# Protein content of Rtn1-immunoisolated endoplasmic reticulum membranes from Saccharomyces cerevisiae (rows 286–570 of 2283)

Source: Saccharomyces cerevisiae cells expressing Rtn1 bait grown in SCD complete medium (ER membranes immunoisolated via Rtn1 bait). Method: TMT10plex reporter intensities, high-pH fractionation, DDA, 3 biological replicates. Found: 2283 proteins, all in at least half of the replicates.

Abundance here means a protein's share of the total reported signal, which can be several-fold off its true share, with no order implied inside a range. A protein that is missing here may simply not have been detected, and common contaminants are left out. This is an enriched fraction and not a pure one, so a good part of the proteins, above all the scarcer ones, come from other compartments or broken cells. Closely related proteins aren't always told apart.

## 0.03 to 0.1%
symbol	description	known location
AFG3	Mitochondrial inner membrane m-AAA protease component YTA10	mitochondrion
AHA1	Hsp90 co-chaperone AHA1	cytoplasm
AIM14	Probable metalloreductase AIM14	membrane
AIM24	Altered inheritance of mitochondria protein 24, mitochondrial	mitochondrion
AIM6	Altered inheritance of mitochondria protein 6	
AIM9	Altered inheritance of mitochondria protein 9, mitochondrial	mitochondrion
ALE1	Lysophospholipid acyltransferase	endoplasmic reticulum
ALG1	Chitobiosyldiphosphodolichol beta-mannosyltransferase	endoplasmic reticulum
ALG3	Dol-P-Man:Man(5)GlcNAc(2)-PP-Dol alpha-1,3-mannosyltransferase	endoplasmic reticulum
ALG6	Dolichyl pyrophosphate Man9GlcNAc2 alpha-1,3-glucosyltransferase	endoplasmic reticulum
ALG8	Dolichyl pyrophosphate Glc1Man9GlcNAc2 alpha-1,3-glucosyltransferase	endoplasmic reticulum
ALR1	Magnesium transporter ALR1	cell membrane
ARE2	Sterol O-acyltransferase 2	endoplasmic reticulum
ARO1	Pentafunctional AROM polypeptide	cytoplasm
ATG40	Autophagy-related protein 40	endoplasmic reticulum and preautophagosomal structure membrane
BBC1	Myosin tail region-interacting protein MTI1	cytoplasm and cytoskeleton
BEM2	GTPase-activating protein BEM2/IPL2	
BNA4	Kynurenine 3-monooxygenase	mitochondrion
BRL1	Nucleus export protein BRL1	nucleus
BRO1	Vacuolar-sorting protein BRO1	cytoplasm and endosome
BUD6	Bud site selection protein 6	
CAN1	Arginine permease CAN1	cell membrane and endosome membrane
CBF5	H/ACA ribonucleoprotein complex subunit CBF5	nucleus and nucleolus
CBP4	Assembly factor CBP4	mitochondrion
CCH1	Calcium-channel protein CCH1	cell membrane
CCT4	T-complex protein 1 subunit delta	cytoplasm
CCT5	T-complex protein 1 subunit epsilon	cytoplasm
CCT7	T-complex protein 1 subunit eta	cytoplasm
CDC1	Cell division control protein 1	membrane
CDC3	Cell division control protein 3	membrane and bud neck
COP1	Coatomer subunit alpha	cytoplasm and Golgi
COQ8	Atypical kinase COQ8, mitochondrial	mitochondrion
COR1	Cytochrome b-c1 complex subunit 1, mitochondrial	mitochondrion
CPR4	Peptidyl-prolyl cis-trans isomerase CPR4	membrane
CRM1	Exportin-1	nucleus and cytoplasm
CST26	2-acyl-1-lysophosphatidylinositol acyltransferase	lipid droplet
CTP1	Tricarboxylate transport protein	mitochondrion
CUE1	Coupling of ubiquitin conjugation to ER degradation protein 1	endoplasmic reticulum
CWP1	Cell wall protein CWP1	secreted and cell wall
DAP2	Dipeptidyl aminopeptidase B	vacuole
DBP3	ATP-dependent RNA helicase DBP3	nucleus and nucleolus
DBP5	ATP-dependent RNA helicase DBP5	cytoplasm and nucleus
DNM1	Dynamin-related protein DNM1	mitochondrion
DSL1	Protein transport protein DSL1	endoplasmic reticulum
ECM29	Proteasome component ECM29	cytoplasm and nucleus
ECM33	Cell wall protein ECM33	cell membrane and secreted
EDE1	EH domain-containing and endocytosis protein 1	cytoplasm
EIS1	Eisosome protein 1	cytoplasmic granule and cell membrane
ELO2	Fatty acid elongase 2	endoplasmic reticulum
ELO3	Fatty acid elongase 3	endoplasmic reticulum
EMP46	Protein EMP46	Golgi and endoplasmic reticulum
EMW1	Essential for maintenance of the cell wall protein 1	cytoplasm and nucleus
ENV10	SRP-independent targeting protein 2	endoplasmic reticulum
ERD2	ER lumen protein-retaining receptor	endoplasmic reticulum
ERG29	Ergosterol biosynthesis protein 29	endoplasmic reticulum
ERG9	Squalene synthase ERG9	endoplasmic reticulum and microsome
ERP1	Protein ERP1	endoplasmic reticulum
ERP2	Protein ERP2	endoplasmic reticulum
ERP3	Protein ERP3	endoplasmic reticulum
FAR8	Factor arrest protein 8	cytoplasm and endoplasmic reticulum
FET5	Iron transport multicopper oxidase FET5	cell membrane
FLC1	Flavin carrier protein 1	endoplasmic reticulum
FLC3	Putative flavin carrier protein 3	endoplasmic reticulum
FMP10	Uncharacterized mitochondrial membrane protein FMP10	mitochondrion
FMP25	Protein FMP25, mitochondrial	mitochondrion
FTH1	Iron transporter FTH1	vacuole
FTR1	Plasma membrane iron permease	membrane
FUI1	Uridine permease	membrane
GAS3	Probable 1,3-beta-glucanosyltransferase GAS3	secreted and cell wall
GCN20	Protein GCN20	
GEF1	Anion/proton exchange transporter GEF1	Golgi and endosome membrane
GET2	Golgi to ER traffic protein 2	endoplasmic reticulum and Golgi
GLO3	ADP-ribosylation factor GTPase-activating protein GLO3	Golgi
GOS1	Golgi SNAP receptor complex member 1	Golgi
GPA2	Guanine nucleotide-binding protein alpha-2 subunit	cell membrane
GPC1	Glycerophosphocholine acyltransferase 1	membrane
GPI12	N-acetylglucosaminyl-phosphatidylinositol de-N-acetylase	endoplasmic reticulum
GPI16	GPI transamidase component GPI16	endoplasmic reticulum
GRX6	Monothiol glutaredoxin-6	vacuole
GTT1	Glutathione S-transferase 1	endoplasmic reticulum
GTT3	Glutathione transferase 3	nucleus
HEH2	Inner nuclear membrane protein HEH2	nucleus
HFD1	Fatty aldehyde dehydrogenase HFD1	lipid droplet and mitochondrion
HHF1	Histone H4	nucleus and chromosome
HIP1	Histidine permease	membrane
HMG2	3-hydroxy-3-methylglutaryl-coenzyme A reductase 2	endoplasmic reticulum and nucleus
HOC1	Putative glycosyltransferase HOC1	Golgi
HRD1	ERAD-associated E3 ubiquitin-protein ligase HRD1	endoplasmic reticulum
HRD3	ERAD-associated E3 ubiquitin-protein ligase component HRD3	endoplasmic reticulum
HXT1	Low-affinity glucose transporter HXT1	membrane
IKS1	Probable serine/threonine-protein kinase IKS1	
ILM1	Protein ILM1	endoplasmic reticulum
ILV2	Acetolactate synthase catalytic subunit, mitochondrial	mitochondrion
INO80	Chromatin-remodeling ATPase INO80	nucleus
IRE1	Serine/threonine-protein kinase/endoribonuclease IRE1	endoplasmic reticulum
ITR1	Myo-inositol transporter 1	cell membrane
KAP123	Importin subunit beta-4	cytoplasm and nucleus
KEX2	Kexin	Golgi
KIN1	Serine/threonine protein kinase KIN1	cytoplasm and cell membrane
KRE33	RNA cytidine acetyltransferase	nucleus and nucleolus
KRE6	Beta-glucan synthesis-associated protein KRE6	Golgi
KTR3	Probable mannosyltransferase KTR3	membrane
KTR7	Probable mannosyltransferase KTR7	membrane
LAC1	Ceramide synthase LAC1	endoplasmic reticulum
LAM4	Membrane-anchored lipid-binding protein LAM4	endoplasmic reticulum
LAT1	Dihydrolipoyllysine-residue acetyltransferase component of pyruvate dehydrogenase complex, mitochondrial	mitochondrion
LCB4	Sphingoid long chain base kinase 4	cell membrane and endoplasmic reticulum
LEM3	Phospholipid-transporting ATPase accessory subunit LEM3	cell membrane
LOA1	Lysophosphatidic acid:oleoyl-CoA acyltransferase 1	lipid droplet and endoplasmic reticulum
LRO1	Phospholipid:diacylglycerol acyltransferase	endoplasmic reticulum and nucleus
LSB3	LAS seventeen-binding protein 3	cytoplasm
MAK21	Ribosome biogenesis protein MAK21	nucleus and nucleolus
MCD4	GPI ethanolamine phosphate transferase 1	endoplasmic reticulum and Golgi
MCR1	NADH-cytochrome b5 reductase 2	mitochondrion
MCX1	ATP-dependent clpX-like chaperone, mitochondrial	mitochondrion
MDL2	ATP-dependent permease MDL2, mitochondrial	mitochondrion
MET14	Adenylyl-sulfate kinase	
MGR3	Mitochondrial inner membrane i-AAA protease supercomplex subunit MGR3	mitochondrion
MMM1	Maintenance of mitochondrial morphology protein 1	endoplasmic reticulum
MNL2	Putative endoplasmic reticulum mannosidase MNL2	endoplasmic reticulum
MNN10	Probable alpha-1,6-mannosyltransferase MNN10	endoplasmic reticulum and Golgi
MNR2	Manganese resistance protein MNR2	membrane
MNS1	Endoplasmic reticulum mannosyl-oligosaccharide 1,2-alpha-mannosidase	endoplasmic reticulum
MNT3	Alpha-1,3-mannosyltransferase MNT3	Golgi
MSH2	DNA mismatch repair protein MSH2	nucleus
MST28	Multicopy suppressor of SEC21 protein 28	endoplasmic reticulum and Golgi
MTC4	Maintenance of telomere capping protein 4	membrane and cytoplasm
NAT2	Putative N-terminal acetyltransferase 2	cytoplasm
NCE102	Non-classical export protein 2	cell membrane
NCP1	NADPH--cytochrome P450 reductase	endoplasmic reticulum and mitochondrion
NCR1	NPC intracellular sterol transporter 1-related protein 1	vacuole
NEM1	Nuclear envelope morphology protein 1	endoplasmic reticulum and nucleus
NET1	Nucleolar protein NET1	nucleus and nucleolus
NHA1	Na(+)/H(+) antiporter	cell membrane
NIC96	Nucleoporin NIC96	nucleus and nuclear pore complex
NOC2	Nucleolar complex protein 2	nucleus and nucleolus
NOG1	Nucleolar GTP-binding protein 1	nucleus and nucleolus
NOP58	Nucleolar protein 58	nucleus and nucleolus
NUP157	Nucleoporin NUP157	nucleus and nuclear pore complex
NUP192	Nucleoporin NUP192	nucleus and nuclear pore complex
NUR1	Nuclear rim protein 1	nucleus
NUS1	Dehydrodolichyl diphosphate synthase complex subunit NUS1	endoplasmic reticulum and lipid droplet
NVJ1	Nucleus-vacuole junction protein 1	nucleus
OCH1	Initiation-specific alpha-1,6-mannosyltransferase	endoplasmic reticulum and Golgi
OPI1	Transcriptional repressor OPI1	endoplasmic reticulum and nucleus
OPT1	Oligopeptide transporter 1	cell membrane
OPY2	Protein OPY2	cell membrane and vacuole
OSH2	Oxysterol-binding protein homolog 2	cell membrane and endoplasmic reticulum
OST3	Dolichyl-diphosphooligosaccharide--protein glycosyltransferase subunit 3	endoplasmic reticulum
OSW7	Outer spore wall protein 7	
PCT1	Choline-phosphate cytidylyltransferase	membrane
PGA2	Processing of GAS1 and ALP protein 2	endoplasmic reticulum and nucleus
PHB1	Prohibitin-1	mitochondrion
PHO8	Repressible alkaline phosphatase	vacuole and cytoplasm
PHO84	Inorganic phosphate transporter PHO84	cell membrane and vacuole
PHO86	Inorganic phosphate transporter PHO86	membrane
PIM1	Lon protease homolog, mitochondrial	mitochondrion
PKC1	Protein kinase C-like 1	
PMT4	Dolichyl-phosphate-mannose--protein mannosyltransferase 4	endoplasmic reticulum
PMT7	Probable dolichyl-phosphate-mannose--protein mannosyltransferase 7	endoplasmic reticulum
PNS1	Protein PNS1	cell membrane
PSD1	Phosphatidylserine decarboxylase proenzyme 1, mitochondrial	mitochondrion and lipid droplet
PSE1	Importin subunit beta-3	cytoplasm and nucleus
PTC7	Protein phosphatase 2C homolog 7, mitochondrial	mitochondrion
PTM1	Membrane protein PTM1	Golgi and early endosome membrane
PXR1	Protein PXR1	nucleus and nucleolus
QCR2	Cytochrome b-c1 complex subunit 2, mitochondrial	mitochondrion
RAS1	Ras-like protein 1	cell membrane
RAX1	Bud site selection protein RAX1	cell membrane and bud neck
RBD2	Rhomboid-type serine protease 2	Golgi
RCF1	Respiratory supercomplex factor 1, mitochondrial	mitochondrion
RER1	Protein RER1	Golgi
RIX7	Ribosome biogenesis ATPase RIX7	nucleus and nucleolus
RMD1	Sporulation protein RMD1	cytoplasm
RMD8	Sporulation protein RMD8	membrane
ROT2	Glucosidase 2 subunit alpha	endoplasmic reticulum
RPA190	DNA-directed RNA polymerase I subunit RPA190	nucleus and nucleolus
RPB2	DNA-directed RNA polymerase II subunit RPB2	nucleus
RPL16A	Large ribosomal subunit protein uL13A	cytoplasm
RPL20A	Large ribosomal subunit protein eL20A	cytoplasm
RPL24A	Large ribosomal subunit protein eL24A	cytoplasm
RPL24B	Large ribosomal subunit protein eL24B	cytoplasm
RPL28	Large ribosomal subunit protein uL15	cytoplasm
RPN1	26S proteasome regulatory subunit RPN1	
RPP0	Large ribosomal subunit protein uL10	cytoplasm
RPS15	Small ribosomal subunit protein uS19	cytoplasm
RPS2	Small ribosomal subunit protein uS5	cytoplasm and nucleus
RPS25B	Small ribosomal subunit protein eS25B	cytoplasm
RPT6	26S proteasome regulatory subunit 8 homolog	cytoplasm and nucleus
RRP12	Ribosomal RNA-processing protein 12	cytoplasm and nucleus
RSP5	E3 ubiquitin-protein ligase RSP5	cytoplasm and nucleus
RTS1	Serine/threonine-protein phosphatase 2A 56 kDa regulatory subunit delta isoform	cytoplasm and nucleus
SBH1	Protein transport protein SBH1	endoplasmic reticulum
SDH1	Succinate dehydrogenase [ubiquinone] flavoprotein subunit, mitochondrial	mitochondrion
SEC11	Signal peptidase complex catalytic subunit SEC11	endoplasmic reticulum
SEC18	Vesicular-fusion protein SEC18	cytoplasm
SEC21	Coatomer subunit gamma	cytoplasm and Golgi
SEC22	Protein transport protein SEC22	membrane and endoplasmic reticulum
SEC26	Coatomer subunit beta	cytoplasm and Golgi
SEC5	Exocyst complex component SEC5	
SED5	Integral membrane protein SED5	membrane and Golgi
SFT2	Protein transport protein SFT2	Golgi
SHR3	Secretory component protein SHR3	endoplasmic reticulum
SLN1	Osmosensing histidine protein kinase SLN1	cell membrane
SLP1	Uncharacterized protein SLP1	endoplasmic reticulum
SMC1	Structural maintenance of chromosomes protein 1	nucleus and chromosome
SMF3	Iron transporter SMF3	vacuole and endoplasmic reticulum
SOP4	Protein SOP4	endoplasmic reticulum
SPC2	Signal peptidase complex subunit 2	endoplasmic reticulum
SPC3	Signal peptidase complex subunit 3	endoplasmic reticulum
SPO7	Sporulation-specific protein SPO7	endoplasmic reticulum and nucleus
SPT5	Transcription elongation factor SPT5	nucleus and mitochondrion
SPT6	Transcription elongation factor SPT6	nucleus and chromosome
SRP102	Signal recognition particle receptor subunit beta	endoplasmic reticulum
SRP54	Signal recognition particle subunit SRP54	cytoplasm and endoplasmic reticulum
SSA1	Heat shock protein SSA1	cytoplasm and secreted
SSO2	Protein SSO2	membrane
SSP120	Protein SSP120	
SSS1	Protein transport protein SSS1	endoplasmic reticulum
STB6	Protein STB6	
STE13	Dipeptidyl aminopeptidase A	vacuole
STE6	Alpha-factor-transporting ATPase	membrane
STH1	Nuclear protein STH1/NPS1	nucleus
STT4	Phosphatidylinositol 4-kinase STT4	
SUB2	ATP-dependent RNA helicase SUB2	nucleus
SVP26	Protein SVP26	Golgi
TAF5	SAGA complex/transcription factor TFIID complex subunit TAF5	nucleus
TAO3	Cell morphogenesis protein PAG1	
TAT1	Valine/tyrosine/tryptophan amino-acid permease 1	membrane
TIF1	ATP-dependent RNA helicase eIF4A	cytoplasm
TIF4631	Eukaryotic initiation factor 4F subunit p150	cytoplasm and p-body
TIM50	Mitochondrial import inner membrane translocase subunit TIM50	mitochondrion
TLG1	t-SNARE affecting a late Golgi compartment protein 1	Golgi and early endosome membrane
TMN2	Transmembrane 9 superfamily member 2	vacuole
TMN3	Transmembrane 9 superfamily member 3	Golgi
TOM20	Mitochondrial import receptor subunit TOM20	mitochondrion
TOP2	DNA topoisomerase 2	nucleus
TOS7	Uncharacterized membrane protein TOS7	vacuole and cell membrane
TRE2	Putative zinc metalloprotease TRE2	membrane
TRK1	High-affinity potassium transport protein	membrane
TRP5	Tryptophan synthase	
TY2B-LR1	Transposon Ty2-LR1 Gag-Pol polyprotein	cytoplasm and nucleus
UBC6	Ubiquitin-conjugating enzyme E2 6	endoplasmic reticulum
URB1	Nucleolar pre-ribosomal-associated protein 1	nucleus and nucleolus
USA1	U1 SNP1-associating protein 1	endoplasmic reticulum
UTP20	U3 small nucleolar RNA-associated protein 20	cytoplasm and nucleus
VAC14	Vacuole morphology and inheritance protein 14	vacuole
VAC7	Vacuolar segregation protein 7	vacuole
VIP1	Inositol hexakisphosphate and diphosphoinositol-pentakisphosphate kinase	cytoplasm and cytoskeleton
VMA13	V-type proton ATPase subunit H	vacuole
VMA2	V-type proton ATPase subunit B	vacuole
VMA5	V-type proton ATPase subunit C	vacuole
VMA6	V-type proton ATPase subunit d	vacuole
VMA8	V-type proton ATPase subunit D	vacuole
VOA1	V0 assembly protein 1	vacuole and endoplasmic reticulum
VPS13	Intermembrane lipid transfer protein VPS13	endosome membrane and mitochondrion
VPS64	Vacuolar protein sorting-associated protein 64	endoplasmic reticulum
VSB1	Vacuolar basic amino acid transporter VSB1	vacuole
VTC1	Vacuolar transporter chaperone complex subunit 1	vacuole and cytoplasm
VTC5	Vacuole transporter chaperone complex subunit 5	vacuole
VTH1	VPS10 homolog 1	Golgi and endosome membrane
WSC2	Cell wall integrity and stress response component 2	cell membrane
YBR056W	Uncharacterized glycosyl hydrolase YBR056W	mitochondrion
YBR096W	Probable thioesterase YBR096W	
YCR023C	Major facilitator superfamily domain-containing protein YCR023C	membrane
YEH2	Sterol esterase 2	cell membrane
YGL114W	Putative oligopeptide transporter YGL114W	membrane
YGR026W	Uncharacterized membrane protein YGR026W	cell membrane
YIL108W	Putative zinc metalloproteinase YIL108W	cytoplasm
YJL193W	Uncharacterized transporter YJL193W	membrane
YJU3	Monoglyceride lipase	lipid droplet and cytoplasm
YKL018C-A	Uncharacterized protein YKL018C-A	cytoplasm
YKL100C	Probable intramembrane protease YKL100C	membrane and endoplasmic reticulum
YLH47	LETM1 domain-containing protein YLH47, mitochondrial	mitochondrion
YLR326W	Uncharacterized membrane protein YLR326W	membrane
YMC1	Mitochondrial glycine transporter YMC1	mitochondrion
YME1	Mitochondrial inner membrane i-AAA protease supercomplex subunit YME1	mitochondrion
YPR098C	Uncharacterized mitochondrial outer membrane protein YPR098C	mitochondrion
YPT10	GTP-binding protein YPT10	cell membrane and vesicle
YPT52	GTP-binding protein YPT52	cell membrane and endoplasmic reticulum
YPT6	GTP-binding protein YPT6	cell membrane
YPT7	Ypt/Rab-type GTPase YPT7	late endosome and vacuole
YRF1-1	Y' element ATP-dependent helicase protein 1 copy 1	
YUR1	Probable mannosyltransferase YUR1	Golgi
YVC1	Calcium channel YVC1	vacuole